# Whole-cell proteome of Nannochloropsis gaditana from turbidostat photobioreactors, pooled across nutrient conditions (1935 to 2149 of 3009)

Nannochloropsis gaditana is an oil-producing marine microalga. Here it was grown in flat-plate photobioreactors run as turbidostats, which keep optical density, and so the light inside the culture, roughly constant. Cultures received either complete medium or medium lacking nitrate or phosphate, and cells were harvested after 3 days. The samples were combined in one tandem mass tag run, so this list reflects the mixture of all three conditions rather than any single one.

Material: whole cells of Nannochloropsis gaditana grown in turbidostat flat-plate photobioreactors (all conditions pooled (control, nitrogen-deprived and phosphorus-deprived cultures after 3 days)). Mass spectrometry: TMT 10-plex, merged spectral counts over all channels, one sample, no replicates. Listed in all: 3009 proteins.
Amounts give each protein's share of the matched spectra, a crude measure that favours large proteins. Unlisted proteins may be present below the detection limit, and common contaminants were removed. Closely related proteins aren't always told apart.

1935. Naga_100181g6 Transcriptional regulator; 120 ppm
1936. Naga_100011g35 Uncharacterized protein; 120 ppm
1937. Naga_100708g1 Uncharacterized protein; 120 ppm
1938. Naga_101213g1 Sec23/sec24 transport protein; 120 ppm
1939. Naga_100070g30 Mitochondrial biogenesis protein AIM24; 120 ppm
1940. Naga_100004g137 Bystin; 120 ppm
1941. Naga_100148g11 Putative mitochondrial carrier family protein yhm2; 120 ppm
1942. Naga_100098g12 26s proteasome non-atpase regulatory subunit 14; 120 ppm
1943. Naga_100016g15 Ran protein binding protein; 120 ppm
1944. Naga_100024g3 Phytanoyl-dioxygenase; 120 ppm
1945. Naga_100151g4 Uncharacterized protein; 120 ppm
1946. Naga_100009g20 Swi snf matrix actin dependent regulator of subfamily member 1; 120 ppm
1947. Naga_100005g130 Sporulation protein rmd1; 120 ppm
1948. Naga_100527g1 Na p-type atpase; 120 ppm
1949. EIF1 Eukaryotic translation initiation factor 1a; 120 ppm
1950. Naga_100180g2 Nedd8 activating enzyme; 120 ppm
1951. SMT2 24-sterol c-methyltransferase; 120 ppm
1952. Naga_100003g100 Uncharacterized protein; 120 ppm
1953. Naga_101672g1 DXP reductoisomerase C-terminal domain-containing protein; 120 ppm
1954. Naga_100046g18 Ion transport; 120 ppm
1955. CDKB Cell division cycle 2; 120 ppm
1956. MPC Mitochondrial phosphate carrier 1; 120 ppm
1957. Naga_100030g19 Transmembrane protein; 120 ppm
1958. SmD3 Small nuclear ribonucleo protein; 120 ppm
1959. Naga_100152g9 EF-Hand 1, calcium-binding site; 120 ppm
1960. Naga_100037g1 Vacuolar protein sorting-associated protein 13c; 120 ppm
1961. Naga_100007g110 Vacuolar protein sorting-associated protein 54; 120 ppm
1962. Naga_100558g1 Transmembrane protein; 120 ppm
1963. Naga_100249g2 Putative plastid-lipid-associated protein chloroplastic-like protein; 120 ppm
1964. Naga_100522g3 Thioredoxin superfamily protein; 120 ppm
1965. Naga_100001g81 Violaxanthin de-epoxidase-related protein; 120 ppm
1966. Naga_100051g23 Thioredoxin domain protein; 120 ppm
1967. NGATSA_3006000 Endo-b--glucanase; 120 ppm
1968. NGATSA_3002300 ATP-dependent RNA helicase DOB1; 120 ppm
1969. NGATSA_3011300 Abc transporter; 120 ppm
1970. SEL1 SEL1 protein; 120 ppm
1971. Naga_100009g39 peptidylprolyl isomerase; 120 ppm
1972. NGA_0408310 Sec14p-like phosphatidylinositol transfer family protein; 120 ppm
1973. NGA_0179000 Kynurenine 3-monooxygenase; 120 ppm
1974. NGA_0225600 Cop9 constitutive photomorphogenic subunit 8-like protein; 120 ppm
1975. NGA_0167802 Mitochondrial-processing peptidase subunit beta; 120 ppm
1976. K8YVK0; 120 ppm
1977. Naga_100543g4 Rubisco LS methyltransferase, substrate-binding domain protein; 120 ppm
1978. Naga_100003g172 Dolichol-phosphate mannosyltransferase; 120 ppm
1979. CYSRS Cysteinyl-trna synthetase; 120 ppm
1980. Naga_100101g6 Uncharacterized protein; 120 ppm
1981. Naga_100091g1 Lipase, class 3; 120 ppm
1982. Naga_100007g74 Uncharacterized protein; 120 ppm
1983. Naga_100112g9 Atp-dependent metalloprotease; 120 ppm
1984. Naga_100114g6 O-acyltransferase WSD1; 120 ppm
1985. Naga_100124g15 Oligopeptidase b; 120 ppm
1986. Naga_100051g26 Abc subfamily abcg; 120 ppm
1987. ABCC1 ATP-binding cassette, subfamily C (CFTR/MRP), member 1; 120 ppm
1988. NGA_0391510 Trypsin family; 120 ppm
1989. NGA_0540020 Proliferation-associated protein 2g4; 120 ppm
1990. Naga_100010g10 Ferrochelatase; 120 ppm
1991. SNR12 Qc-syp6 tlg1p syntaxin 6 family; 120 ppm
1992. NGA_2085600 Uncharacterized protein; 120 ppm
1993. Naga_100113g5 Mago nashi; 120 ppm
1994. NGA_0478100 Transcription elongation factor spt6; 120 ppm
1995. NGA_0081901 Uncharacterized protein; 120 ppm
1996. NGA_0085800 Rna-binding s4; 120 ppm
1997. DYNC1H Dynein heavy chain 1, cytosolic; 120 ppm
1998. NGA_0547200 Uncharacterized protein; 120 ppm
1999. NGA_0612600 Nudix hydrolase; 120 ppm
2000. Naga_100094g7 Threonylcarbamoyl-AMP synthase; 120 ppm
2001. NGATSA_3051600 Uncharacterized protein; 120 ppm
2002. NGATSA_3019400 Amine oxidase; 120 ppm
2003. NGATSA_2021300 CBS domain-containing protein; 120 ppm
2004. NGA_2009600 Uncharacterized protein; 120 ppm
2005. NGATSA_2003900 PDZ domain-containing protein; 120 ppm
2006. NGATSA_3015200 SOUL heme-binding protein; 120 ppm
2007. NGATSA_3018600 TLDc domain-containing protein; 120 ppm
2008. Naga_100776g1 DNA damage inducible protein; 120 ppm
2009. Naga_100024g18 Dehydroascorbate reductase; 120 ppm
2010. Naga_100234g9 Uncharacterized protein ycf23; 120 ppm
2011. Naga_100033g45 Monooxygenase fad-binding protein; 120 ppm
2012. HMP Nitric oxide dioxygenase; 120 ppm
2013. Naga_100043g46 Fact complex subunit ssrp1; 120 ppm
2014. Naga_100057g14 Uncharacterized protein; 120 ppm
2015. Naga_100001g73 Pci domain-containing protein 2; 120 ppm
2016. Naga_100056g18 Uncharacterized protein; 120 ppm
2017. DHQ-SDH Pentafunctional arom polypeptide; 120 ppm
2018. Naga_100106g22 Pheromone shutdown, TraB; 120 ppm
2019. Naga_100068g4 AarF domain-containing protein kinase; 120 ppm
2020. Naga_100056g36 Dihydro-8-oxoguanine triphosphatase; 120 ppm
2021. Naga_100010g76 Polyribonucleotide nucleotidyltransferase 1; 120 ppm
2022. Naga_100277g5 Uncharacterized protein; 120 ppm
2023. Naga_100400g9 Gdp-mannose-dehydratase; 120 ppm
2024. Naga_100014g28 RNA helicase, DEAD-box type; 120 ppm
2025. Naga_100029g9 Hydrolase; 120 ppm
2026. IDI1 Farnesyl-diphosphate farnesyltransferase; 120 ppm
2027. Naga_100022g55 Cell division control protein 2; 120 ppm
2028. Naga_100001g118 MaoC-like domain-containing protein; 120 ppm
2029. Naga_101386g2 Uncharacterized protein; 120 ppm
2030. Naga_100115g16 Trans--dihydrobenzene--diol dehydrogenase; 120 ppm
2031. Naga_100287g2 Armadillo-like helical; 120 ppm
2032. Naga_100309g2 U2 snrnp-associated splicing factor putative; 120 ppm
2033. Naga_100233g2 Haem-binding uptake Tiki superfamily ChaN domain-containing protein; 120 ppm
2034. Naga_100948g2 Serine aminopeptidase S33 domain-containing protein; 120 ppm
2035. Naga_100063g14 Uncharacterized protein; 120 ppm
2036. Naga_100769g2 Tpr repeat-containing protein; 120 ppm
2037. Naga_100012g27 Fad-dependent pyridine nucleotide-disulfide oxidoreductase; 120 ppm
2038. ycf3 Photosystem I assembly protein Ycf3; 120 ppm
2039. chlN Light-independent protochlorophyllide reductase subunit N; 120 ppm
2040. DHODH Dihydroorotate dehydrogenase (quinone), mitochondrial; 120 ppm
2041. Naga_100047g11 Uncharacterized protein; 120 ppm
2042. ABC-2.AB.A Antibiotic transport system ATP-binding protein; 120 ppm
2043. Naga_100005g105 GCK domain-containing protein; 120 ppm
2044. Naga_100140g9 Uncharacterized protein; 120 ppm
2045. Naga_100141g6 Uncharacterized protein; 120 ppm
2046. Naga_100020g46 Dna gyrase subunit a; 120 ppm
2047. Naga_100082g7 Fat-free protein; 120 ppm
2048. Naga_100084g8 Katanin p60 atpase-containing subunit; 120 ppm
2049. FMT Methionyl-trna formyltransferase; 120 ppm
2050. Naga_100237g7 Zinc finger, CCCH-type; 120 ppm
2051. Naga_101019g2 Uncharacterized protein; 120 ppm
2052. Naga_100912g1 Uncharacterized protein; 120 ppm
2053. Naga_100013g37 dTDP-glucose 4,6-dehydratase; 97 ppm
2054. Naga_100029g25 Fe-S metabolism associated domain, SufE-like protein; 97 ppm
2055. Naga_100006g108 Dihydrolipoamide s-acetyltransferase; 97 ppm
2056. Naga_100006g47 Peptide chain release factor 1; 97 ppm
2057. Naga_100035g45 Methyltransferase FkbM; 97 ppm
2058. Naga_100017g36 Small GTP-binding protein domain protein; 97 ppm
2059. Naga_100017g26 Acyl-dehydrogenase; 97 ppm
2060. Naga_100109g21 O-phosphoseryl-trna selenium transferase; 97 ppm
2061. Naga_100062g34 Threonyl-trna synthetase; 97 ppm
2062. Naga_100017g40 Histone deacetylase; 97 ppm
2063. Naga_100035g11 Chloride channel protein; 97 ppm
2064. Naga_100067g18 Carrier protein; 97 ppm
2065. Naga_100155g5 Nucleic acid-binding protein; 97 ppm
2066. NGA_0477601 Aquaporin sip1-2; 97 ppm
2067. NGATSA_2014100 Tesmin tso1-like cxc domain-containing protein; 97 ppm
2068. NANVCP Light harvesting complex protein; 97 ppm
2069. Naga_100004g168 Estradiol 17-beta-dehydrogenase 12-b; 97 ppm
2070. Naga_100004g102 Elongation of fatty acids protein; 97 ppm
2071. Naga_100029g43 Glycolipid 2-alpha-mannosyltransferase; 97 ppm
2072. Naga_100104g1 RanBP2-type domain-containing protein; 97 ppm
2073. Naga_100142g2 Uncharacterized protein; 97 ppm
2074. Naga_100011g56 Nuclear pore complex protein; 97 ppm
2075. Naga_100005g15 S-adenosylmethionine carrier 1; 97 ppm
2076. Naga_100023g50 U1 small nuclear ribonucleoprotein 70; 97 ppm
2077. Naga_100625g2 Secreted protein; 97 ppm
2078. Naga_100112g16 SnoaL-like domain-containing protein; 97 ppm
2079. Naga_100018g9 Deubiquitinating enzyme; 97 ppm
2080. Naga_100103g7 Cellulase 2; 97 ppm
2081. Naga_100046g37 Frataxin-like protein; 97 ppm
2082. Naga_100104g12 Trafficking protein particle complex subunit 3; 97 ppm
2083. Naga_101241g2 Aldehyde dehydrogenase; 97 ppm
2084. Naga_100068g3 Probable cytosolic iron-sulfur protein assembly protein CIAO1 homolog; 97 ppm
2085. Naga_100016g31 Sulfotransferase; 97 ppm
2086. ATP-PRT Atp phosphoribosyltransferase; 97 ppm
2087. Naga_100005g9 TMEM205-like domain-containing protein; 97 ppm
2088. Naga_100768g2 Putative small multi-drug export; 97 ppm
2089. Naga_100009g108 Delta( )-delta( )-dienoyl-mitochondrial-like protein; 97 ppm
2090. Naga_100009g68 Transmembrane protein; 97 ppm
2091. Naga_100021g59 Wd repeat-containing protein 43; 97 ppm
2092. Naga_100377g1 Uncharacterized protein; 97 ppm
2093. Naga_100014g63 Uncharacterized protein; 97 ppm
2094. Naga_100007g90 Transport protein sec61 subunit gamma; 97 ppm
2095. VDAC Voltage-dependent anion-selective channel; 97 ppm
2096. Naga_100009g88 Beta-carotene isomerase D27-like C-terminal domain-containing protein; 97 ppm
2097. Naga_100112g5 Fe-s oxidoreductase; 97 ppm
2098. Naga_100194g5 Uncharacterized protein; 97 ppm
2099. SRP101 Signal recognition particle receptor; 97 ppm
2100. Naga_100074g10 Amidohydrolase 2; 97 ppm
2101. Naga_100109g12 Protein kinase domain-containing protein; 97 ppm
2102. Naga_101196g3 Uncharacterized protein; 97 ppm
2103. Naga_100427g3 Regulatory factor, effector, bacterial; 97 ppm
2104. Naga_100582g2 Uncharacterized protein; 97 ppm
2105. Naga_100023g11 Ovarian tumor, otubain; 97 ppm
2106. nd5 NADH-ubiquinone oxidoreductase chain 5; 97 ppm
2107. NGA_0698200 Ubiquitin-protein ligase e3 rbbp6 family involved in mrna cleavage; 97 ppm
2108. Naga_100804g1 Ankyrin repeat protein; 97 ppm
2109. Naga_100002g20 PRA1 family protein; 97 ppm
2110. NGA_0248510 Hexose transporter 1; 97 ppm
2111. NGA_0452500 Uncharacterized protein; 97 ppm
2112. Naga_100011g5 Transmembrane protein; 97 ppm
2113. NGA_0194200 Redoxin domain protein; 97 ppm
2114. UXS1 UDP-glucuronate decarboxylase; 97 ppm
2115. NGA_0414900 Block of proliferation 1; 97 ppm
2116. NGA_0606900 Uncharacterized protein; 97 ppm
2117. NGA_0137300 5-formyltetrahydrofolate cyclo-ligase; 97 ppm
2118. NGA_0075900 Nucleoredoxin-like protein 2; 97 ppm
2119. NGA_2119900 Uncharacterized protein; 97 ppm
2120. NGATSA_3013300 Polyketide synthase; 97 ppm
2121. NGATSA_3023300 Protein YIPF; 97 ppm
2122. NGATSA_2072900 Protein transport sec24b-like protein; 97 ppm
2123. Naga_100174g4 3-ketoacyl-synthase 11; 97 ppm
2124. Naga_100113g14 Sec14 cytosolic; 97 ppm
2125. Naga_100005g1 Uncharacterized protein; 97 ppm
2126. Naga_100004g132 Uncharacterized protein; 97 ppm
2127. Naga_100117g13 Plastid lipid-associated protein/fibrillin conserved domain protein; 97 ppm
2128. Naga_100034g49 CRAL-TRIO domain protein; 97 ppm
2129. Naga_100015g34 Ubiquinol cytochrome c reductase subunit qcr9; 97 ppm
2130. Naga_100015g6 50s ribosomal protein l25 general stress protein ctc; 97 ppm
2131. LSm1 U6 snrna-associated sm-like protein lsm1; 97 ppm
2132. Naga_100001g117 Golgi reassembly-stacking protein 2; 97 ppm
2133. Naga_100190g3 Golgi apparatus membrane protein TVP15; 97 ppm
2134. Naga_100032g7 Kazal-type serine protease inhibitor domain protein; 97 ppm
2135. Naga_100004g69 Fructose--bisphosphate 2-phosphatase; 97 ppm
2136. Naga_100163g10 WD40-repeat-containing domain protein; 97 ppm
2137. Naga_100053g29 Methylcrotonoyl-carboxylase; 97 ppm
2138. Naga_100131g14 Lipocalin protein; 97 ppm
2139. Naga_100142g11 Uncharacterized protein; 97 ppm
2140. Naga_100009g9 Dor1-like protein; 97 ppm
2141. Naga_100051g15 Inosine triphosphate pyrophosphatase; 97 ppm
2142. CSTF64 Cleavage stimulation factor subunit 2; 97 ppm
2143. Naga_101345g2 Atp-dependent chaperone protein; 97 ppm
2144. Naga_100414g4 CAP domain protein; 97 ppm
2145. Naga_100103g4 Protein-l-isoaspartate(D-aspartate) o-methyltransferase; 97 ppm
2146. Naga_100576g1 Golgi apparatus membrane protein TVP15; 97 ppm
2147. Naga_100907g1 Cellulase 2; 97 ppm
2148. Naga_100037g13 14 kDa subunit splicing factor 3b; 97 ppm
2149. Naga_100101g12 Lipase, class 3; 97 ppm